**Rela, Transcription factor p65 in Mus musculus**

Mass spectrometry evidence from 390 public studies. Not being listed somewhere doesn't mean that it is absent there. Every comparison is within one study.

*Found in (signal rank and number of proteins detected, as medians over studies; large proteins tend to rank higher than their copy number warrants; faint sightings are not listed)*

  naive CD4+ T cells; no. 560 of 3800 (3 studies, 480 to 1300)
  activated CD4+ T cells; no. 680 of 4600 (2 studies, 650 to 700)
  MutuDC cells; no. 1000 of 6400 (1 study)
  lung adenocarcinoma cells; no. 970 of 5500 (1 study)
  spinal cord macrophages; no. 1300 of 8400 (1 study)
  muscle stem cells; no. 1100 of 5900 (2 studies, 610 to 1600)
  cortical astrocytes; no. 1200 of 6500 (1 study)
  nucleus pulposus; no. 1000 of 4300 (1 study)
  spleen B cells; no. 1200 of 5900 (2 studies, 1200 to 1300)
  naive CD8+ T cells; no. 1100 of 4700 (2 studies, 950 to 1200)
  activated B cells; no. 1500 of 7800 (2 studies, 1300 to 1700)
  pancreatic cancer organoids; no. 1200 of 5100 (1 study)
  small cell lung cancer cells; no. 1300 of 5700 (1 study)
  mast cells; no. 1500 of 6600 (1 study)
  marginal zone B cells; no. 1300 of 4900 (1 study)
  splenic marginal zone B cells; no. 1300 of 4900 (1 study)
  cytotoxic T cells; no. 1500 of 6600 (5 studies, 1400 to 2100)
  CD4+ T cells; no. 1600 of 6600 (8 studies, middle half 1400 to 1600)
  spleen T cells; no. 1100 of 3300 (1 study)
  peritoneal macrophages; no. 1600 of 6800 (1 study)
  N9 microglia; no. 1600 of 6300 (1 study)
  γδT17 cells; no. 1500 of 6100 (1 study)
  Th2 cells; no. 1700 of 7100 (1 study)
  calvarial osteoblasts; no. 1400 of 4800 (1 study)
  cultured microglia; no. 1700 of 7000 (1 study)
  mammary tumor cells; no. 1100 of 2700 (1 study)
  bone marrow inflammatory monocytes; no. 1700 of 6700 (1 study)
  thymus; no. 1900 of 7800 (3 studies, 1200 to 3500)
  microglia; no. 1600 of 6000 (9 studies, middle half 1500 to 1900)
  immortalized bone marrow-derived macrophages; no. 1500 of 5100 (3 studies, 750 to 1800)
  induced regulatory T cells; no. 1300 of 3800 (1 study)
  liver endothelial cells; no. 1400 of 4100 (1 study)
  J774A.1 cells; no. 1700 of 5900 (1 study)
  activated splenocytes; no. 1500 of 5000 (1 study)
  tenocytes; no. 1800 of 6200 (1 study)
  AML cells; no. 1700 of 5600 (1 study)
  peritoneal exudate cells; no. 1600 of 4700 (1 study)
  glomeruli; no. 2200 of 9700 (1 study)
  mIMCD-3 cells; no. 1600 of 5100 (2 studies, 1300 to 2000)
  kidney glomerulus; no. 2200 of 8800 (1 study)
  peritoneal mast cells; no. 1600 of 4700 (1 study)
  bEnd.3 cells; no. 1700 of 5300 (2 studies, 1500 to 1900)
  natural killer cells; no. 1600 of 4600 (1 study)
  iKras PDAC cells; no. 1700 of 5100 (1 study)
  bone marrow neutrophils; no. 1500 of 4000 (3 studies, 1100 to 2500)
  AML12 cells; no. 1600 of 4100 (3 studies, 1100 to 2100)
  MH22a cells; no. 1900 of 6300 (1 study)
  thoracic aorta; no. 2200 of 7900 (1 study)
  CD8+ T cells; no. 2000 of 6600 (13 studies, middle half 1700 to 2300)
  pericytes; no. 1800 of 5000 (1 study)
  bone marrow pro/pre-B cells; no. 1600 of 4200 (1 study)
  podocytes; no. 1900 of 5500 (2 studies, 1800 to 1900)
  spleen; no. 2100 of 6600 (11 studies, middle half 1600 to 2100)
  T-cell blasts; no. 1600 of 4100 (1 study)
  LLC cells; no. 1900 of 5500 (1 study)
  T cells; no. 1800 of 5100 (4 studies, 1000 to 2300)
  bone marrow-derived macrophages; no. 1900 of 5600 (8 studies, middle half 1800 to 2100)
  preosteoclasts; no. 1900 of 5600 (1 study)
  leukemia stem cells; no. 2000 of 6100 (2 studies, 940 to 3100)
  lung neutrophils; no. 1600 of 4000 (2 studies, 1400 to 1900)
  late 1-cell embryo; no. 1900 of 5200 (2 studies, 1800 to 2000)
  blood progenitor cells; no. 2400 of 8300 (1 study)
  lung fibroblasts; no. 2200 of 7100 (1 study)
  type II pneumocytes; no. 1100 of 1600 (1 study)
  ovary; no. 2200 of 6900 (2 studies, 1300 to 3100)
  fibroblasts; no. 2100 of 6400 (2 studies)
  NSC-34 cells; no. 2100 of 6300 (1 study)
  Ba/F3 cells; no. 1900 of 4900 (3 studies, 1800 to 2600)
  late 2-cell embryo; no. 1900 of 5200 (2 studies, 1900 to 2000)
  splenic CD4+ T cells; no. 1100 of 1700 (1 study)
  C2C12 myoblasts; no. 1100 of 1700 (1 study)
  visceral adipose tissue; no. 2200 of 6300 (2 studies, 1200 to 3200)
  embryonic fibroblasts; no. 2100 of 5900 (22 studies, middle half 1800 to 2800)
  Th17 cells; no. 1800 of 4600 (2 studies, 1800 to 1900)
  liver sinusoidal endothelial cells; no. 2200 of 6500 (1 study)
  lung; no. 2100 of 6000 (16 studies, middle half 1900 to 2300)
  glomerular endothelial cells; no. 1800 of 4000 (1 study)
  cardiac outflow tract; no. 2200 of 6200 (1 study)
  MII oocytes; no. 2000 of 5200 (2 studies, 1900 to 2200)
  bone marrow monocytes; no. 1800 of 4100 (1 study)
  hematopoietic progenitor cells; no. 2300 of 6600 (1 study)
  round spermatids; no. 2200 of 6100 (2 studies, 1600 to 2800)
  BMA3.1A7 cells; no. 2100 of 5500 (1 study)
  lineage-negative bone marrow cells; no. 1800 of 4000 (1 study)
  subcutaneous adipose tissue; no. 2300 of 6200 (2 studies, 1300 to 3200)
  synovial fluid cells; no. 1600 of 3100 (1 study)
  paw skin; no. 2400 of 6900 (2 studies, 2200 to 2600)
  sciatic nerve; no. 2300 of 6400 (5 studies, 1300 to 3300)
  CLU177 cells; no. 1900 of 4100 (1 study)
  liver-recruited macrophages; no. 2000 of 4600 (1 study)
  testis; no. 2400 of 6600 (6 studies, 1600 to 3800)
  GT1-7 cells; no. 1800 of 3700 (1 study)
  bone marrow; no. 2600 of 7600 (2 studies, 2300 to 2800)
  glomerulus; no. 2200 of 5100 (4 studies, 1900 to 2500)
  reprogrammed hepatocytes; no. 1900 of 3800 (1 study)
  intestinal epithelial cells; no. 2600 of 7300 (1 study)
  lymph node T cells; no. 2500 of 7000 (1 study)
  blood myeloid cells; no. 2400 of 6000 (1 study)
  splenic red pulp macrophages; no. 2500 of 6400 (1 study)
  ear dermis; no. 1400 of 2000 (1 study)
  kidney medullary cells; no. 2000 of 4200 (1 study)
  blood basophils; no. 1900 of 3700 (1 study)
  pancreatic cancer cells; no. 2600 of 7100 (1 study)
  preMegE bone marrow progenitors; no. 2000 of 4200 (1 study)
  MEF cells; no. 2300 of 5100 (1 study)
  B cells; no. 2600 of 6800 (2 studies, 1400 to 3800)
  Hepa 1-6 cells; no. 2500 of 6100 (2 studies, 2200 to 2800)
  LM3 cells; no. 2500 of 5800 (1 study)
  distal colon; no. 2500 of 6000 (1 study)
  subcutaneous white adipose tissue; no. 2600 of 6100 (3 studies, 1700 to 3100)
  lung tumor; no. 2200 of 4400 (1 study)
  full-grown oocytes; no. 2200 of 4200 (1 study)
  neuroblastoma tumor; no. 3000 of 8200 (2 studies, 2500 to 3500)
  primary myoblasts; no. 2600 of 6000 (1 study)
  gonadal adipose tissue; no. 2700 of 6400 (1 study)
  IMG microglial cells; no. 3000 of 7700 (2 studies, 2000 to 3900)
  jejunum; no. 3000 of 7600 (2 studies, 2500 to 3400)
  inhibitory forebrain neurons; no. 2100 of 3800 (1 study)
  RAW264.7 cells; no. 2500 of 5300 (3 studies, 1700 to 2700)
  large intestine; no. 2900 of 7300 (1 study)
  proximal colon; no. 2600 of 5900 (1 study)
  peripheral nerve; no. 1900 of 2900 (1 study)
  ML-1 cells; no. 2900 of 7000 (1 study)
  pancreas; no. 3000 of 7400 (2 studies, 2800 to 3100)
  NIH-3T3 cells; no. 2600 of 5700 (5 studies, 1800 to 2900)
  mesangial cells; no. 2000 of 3500 (1 study)
  colon; no. 3100 of 8200 (4 studies, 1500 to 3600)
  pancreatic epithelial cells; no. 2600 of 5400 (1 study)
  C2C12 cells; no. 2700 of 6100 (2 studies, 1900 to 3600)
  quadriceps muscle; no. 2000 of 3100 (1 study)
  ileum; no. 2800 of 6100 (1 study)
  macrophages; no. 2600 of 5500 (2 studies, 2300 to 3000)
  cancer-associated fibroblasts; no. 2700 of 5500 (1 study)
  Hoxb8-derived neutrophils; no. 2200 of 3900 (1 study)
  spinal cord stem cell cultures; no. 2500 of 4900 (1 study)
  oocytes; no. 2200 of 3600 (4 studies, 640 to 4000)
  alveolar macrophages; no. 2300 of 4000 (1 study)
  stomach; no. 3200 of 7700 (3 studies, 2900 to 3300)
  mini-oocytes; no. 2800 of 6000 (1 study)
  neural stem cells; no. 3000 of 6500 (2 studies, 2800 to 3200)
  spermatogonia; no. 3200 of 7300 (1 study)
  colon epithelial cells; no. 2900 of 6200 (2 studies, 1300 to 4600)
  forearm bone; no. 3000 of 6400 (1 study)
  alveolar type 2 cells; no. 2300 of 3700 (1 study)
  aorta; no. 2500 of 4400 (3 studies, 1500 to 2500)
  NCU10K cells; no. 2200 of 3600 (1 study)
  skin fibroblasts; no. 2700 of 5400 (1 study)
  astrocytes; no. 3100 of 6800 (2 studies, 2500 to 3700)
  gonadal white adipocytes; no. 3300 of 7600 (1 study)
  liver; no. 2900 of 5600 (53 studies, middle half 2400 to 3200)
  cortical GFP-negative cells; no. 2600 of 4700 (1 study)
  femur; no. 3000 of 6200 (1 study)
  spinal cord neural stem cells; no. 2800 of 5400 (1 study)
  right ventricle; no. 2800 of 5100 (1 study)
  left atrium; no. 2900 of 5500 (1 study)
  pelvis; no. 3100 of 6100 (1 study)
  left ventricle; no. 2800 of 5100 (2 studies, 2700 to 3000)
  posterior presomitic mesoderm; no. 3400 of 7400 (1 study)
  Pfa1 cells; no. 2600 of 4100 (1 study)
  spermatocytes; no. 3300 of 7000 (1 study)
  neocortex; no. 2900 of 5100 (1 study)
  primary neurons; no. 3900 of 9200 (1 study)
  epididymal white adipose tissue; no. 3000 of 5500 (4 studies, 2300 to 3100)
  heart left ventricle; no. 2900 of 5000 (3 studies, 2000 to 3300)
  cardiomyocytes; no. 3000 of 5500 (1 study)
  right atrium; no. 3000 of 5500 (1 study)
  midbrain; no. 2900 of 5100 (1 study)
  diaphragm; no. 3200 of 6100 (1 study)
  immortalized macrophages; no. 2900 of 4900 (1 study)
  cortical neurons; no. 3500 of 6900 (3 studies, 3400 to 5000)
  hepatoma cells; no. 3900 of 8600 (1 study)
  kidney; no. 3300 of 5900 (12 studies, middle half 3100 to 3700)
  soleus muscle; no. 3000 of 5000 (2 studies, 2500 to 3500)
  C2C12 myotubes; no. 2600 of 3800 (3 studies, 1600 to 4100)
  brown adipose tissue; no. 3600 of 7000 (2 studies, 3300 to 3800)
  small intestine; no. 3300 of 6000 (2 studies, 3200 to 3400)
  Paneth cells; no. 2900 of 4600 (1 study)
  hippocampus; no. 3400 of 6000 (4 studies, 2200 to 4600)
  blastocyst; no. 3100 of 5200 (2 studies, 2700 to 3600)
  B16 cells; no. 3300 of 5600 (1 study)
  heart; no. 3100 of 5200 (8 studies, middle half 2900 to 3500)
  embryo; no. 3200 of 5400 (2 studies, 2500 to 4000)
  skeletal muscle; no. 3600 of 6500 (3 studies, 2200 to 4200)
  Paneth cells (Mus musculus with Salmonella enterica); no. 3000 of 4600 (1 study)
  dorsal root ganglion; no. 4200 of 8800 (2 studies, 4100 to 4300)
  anterior presomitic mesoderm; no. 3800 of 7500 (1 study)
  forebrain; no. 3900 of 7600 (1 study)
  embryonic cerebral cortex; no. 3500 of 6200 (2 studies, 3400 to 3600)
  pancreatic islets; no. 3800 of 7200 (4 studies, 3100 to 4200)
  retina; no. 3800 of 7300 (3 studies, 2700 to 4000)
  preCFU-E bone marrow progenitors; no. 3000 of 4400 (1 study)
  brain endothelial cells; no. 3400 of 5500 (3 studies, 1000 to 4800)
  cerebellum; no. 3600 of 6300 (2 studies, 3300 to 4000)
  intestinal organoids; no. 3400 of 5300 (2 studies, 2700 to 4000)
  Hoxb8 progenitor cells; no. 3200 of 4800 (1 study)
  BV-2 cells; no. 3600 of 6200 (3 studies, 2000 to 3800)
  somites; no. 4100 of 7500 (1 study)
  intestine; no. 4100 of 7600 (3 studies, 1700 to 5300)
  calvaria; no. 3200 of 4600 (1 study)
  cerebral cortex; no. 4000 of 7200 (3 studies, 4000 to 4500)
  adipose tissue; no. 3900 of 6500 (1 study)
  B16-F10 cells; no. 4200 of 7400 (1 study)
  Neuro-2a cells; no. 4200 of 7200 (2 studies, 3500 to 5000)
  E0771 cells; no. 3900 of 6000 (1 study)
  hippocampal neurons; no. 4500 of 7300 (2 studies, 4000 to 5000)
  brain; no. 4700 of 7800 (7 studies, 3500 to 5700)
  embryonic stem cells; no. 4300 of 6400 (7 studies, 2100 to 5100)
  MIN6 cells; no. 4900 of 8300 (1 study)
  kidney tubules; no. 4300 of 6600 (1 study)
  hepatocytes; no. 4600 of 7100 (2 studies, 4500 to 4800)
  striatum; no. 4600 of 7000 (2 studies, 3200 to 6000)
  thalamus; no. 5300 of 8800 (1 study)

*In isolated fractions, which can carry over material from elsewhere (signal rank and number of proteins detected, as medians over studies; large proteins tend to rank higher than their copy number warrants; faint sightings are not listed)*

  bone marrow neutrophils, neutrophil extracellular traps; no. 730 of 4600 (1 study)
  gonadal white adipocytes, culture medium; no. 990 of 6900 (1 study)
  skeletal muscle, soluble fraction; no. 680 of 3100 (1 study)
  bone marrow, cytoplasm; no. 1300 of 7300 (1 study)
  bone marrow neutrophils, neutrophil extracellular traps (Mus musculus with SFTS virus); no. 1000 of 4200 (1 study)
  lung, nuclear extract; no. 1600 of 7400 (1 study)
  small intestinal epithelial cells, cytosol; no. 1400 of 4900 (1 study)

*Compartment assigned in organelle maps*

  cytoplasm; liver

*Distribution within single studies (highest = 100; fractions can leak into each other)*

  spleen 100, thymus 99, lung 40
  late 1-cell embryo 100, 4-cell embryo 98, late 2-cell embryo 95, MII oocytes 89, down to blastocyst 44
  lung 100, spleen 97, bone marrow 82, subcutaneous white adipose tissue 78, down to brain 31
  paw skin 100, sciatic nerve 84, dorsal root ganglion 37, dorsal spinal cord 35
  fractions of neural stem cells: cytosol 100, whole 70, nucleus 20

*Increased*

  mouse embryonic fibroblasts and early iPSC colonies during reprogramming with Yamanaka factors; day 3 vs day 0 of reprogramming, CYLD-deficient: 1.6x (n=3)
  neutrophils differentiated from mouse Hoxb8 cells for 4 days vs mouse Hoxb8 cell-derived progenitors, before differentiation; day 4 neutrophils vs day 0 progenitors, control cells: 2x (n=3)
  kidney of adult male C57BL/6 mice; sepsis-associated acute kidney injury vs sepsis without kidney injury, both 24 h after LPS: 1.9x (n=6)
  mouse kidney medullary (KM) cells; ethanol vs untreated, in wild-type cells: 2.3x (n=3)
  mouse kidney medullary (KM) cells; ethanol vs untreated, in Bbs4 knockout cells: 1.9x (n=3)
  cytoplasmic fraction of livers from 3-month-old C57BL/6 mice; hepatocyte-specific Atg7 knockout vs control: 1.6x
  pancreas of mice; cerulein-induced acute pancreatitis vs sham: 1.8x (n=6)
  visceral white adipose tissue of adult male C57BL/6 mice; high-fat diet vs control diet: 1.7x (n=6)
  visceral white adipose tissue of adult male C57BL/6 mice; high-fat diet in low responders vs control diet: 1.6x (n=6)

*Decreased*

  B cells purified from lymph nodes of adult C57BL/6 mice; anti-IgM + anti-CD40 (40 h) vs naive: 1.8x (n=3)
  B cells purified from lymph nodes of adult C57BL/6 mice; anti-IgM + anti-CD40 + IL-4 (40 h) vs naive: 1.7x (n=3)
  B cells purified from lymph nodes of adult C57BL/6 mice; anti-IgM + IL-4 (40 h) vs naive: 1.8x (n=3)
  primary CD4+ T cells from mice transduced with an empty vector; CD3/CD28 activation for 48 h vs non-stimulated, empty vector: 1.6x (n=4)
  CD8+ T cells from wild-type mice; CD3/CD28 stimulation for 48 h vs not stimulated, Foxk1 knockout: 1.6x (n=4)
  EpCAM+ colonic epithelial cells sorted from distal colon of C57BL/6 mice; wild-type C. rodentium-attached cells (6 dpi) vs uninfected: 2.1x (n=3)
  EpCAM+ colonic epithelial cells sorted from distal colon of C57BL/6 mice; CRM12 C. rodentium-attached cells (6 dpi) vs uninfected: 2x (n=3)
  EpCAM+ colonic epithelial cells sorted from distal colon of C57BL/6 mice; C. rodentium-attached vs non-attached cells, wild-type infection at 6 dpi: 1.8x (n=3)
  EpCAM+ colonic epithelial cells sorted from distal colon of C57BL/6 mice; C. rodentium-attached vs non-attached cells, CRM12 infection at 6 dpi: 1.7x (n=3)
  immortalized mouse macrophages (wild type); LPS (24 h) vs untreated: 1.7x (n=3)
  mini-gut organoids grown in Matrigel from mouse Lgr5+ intestinal stem cells; differentiated (Wnt inhibition, IWP-2) vs crypt-like (Wnt stimulation, CHIR99021): 1.5x (n=3)
  subcutaneous white adipose tissue of male C57BL/6J mice; cold (5 °C) vs thermoneutral (30 °C), 3 weeks: 1.6x (n=5)

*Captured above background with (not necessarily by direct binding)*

  anti-GR ChIP pull-downs from mouse embryonic fibroblasts; anti-GR pull-down vs IgG pull-down, in wild-type cells: quantified only in wild-type GR (n=3)
  pull-downs with biotinylated peptides from sciatic nerve axoplasm of mice; R3 peptide pull-down vs A3 control peptide pull-down: quantified only in R3 peptide (n=3)

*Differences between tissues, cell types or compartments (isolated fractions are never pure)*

  extracellular vesicles from mouse 4T1 breast cancer cells; MoVes vs large EVs: 2.7x lower (n=3)
  Mus musculus nuclear extract; kidney vs liver, ZT7: 1.7x lower (n=3)
  Mus musculus; liver vs brain: 1.6x higher (n=2)
  Mus musculus; liver vs brain: 1.5x higher (n=2)
  Mus musculus; mesangial cells vs endothelial cells: 1.5x lower (n=5)
  mouse neural stem cells; nucleus vs whole cell input: 3.4x lower (n=4)
  mouse neural stem cells; nucleus vs cytosol: 5x lower (n=4)
  Mus musculus T-cell blasts; exosomes vs parental cell lysate: 3x lower (n=3)

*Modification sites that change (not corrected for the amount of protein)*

  S238 phosphorylation (Q04207): quiescent primary lung fibroblasts from mice, grown to confluence in culture; 32 °C vs 37 °C, both in 350 mOsm/l medium: 1.7x lower (n=2)
  Y306 phosphotyrosine (Q04207): mouse NMuMG mammary epithelial cells stably expressing the indicated construct; Fgfr2 lacking exon 18 vs full-length Fgfr2: 2x lower (n=3)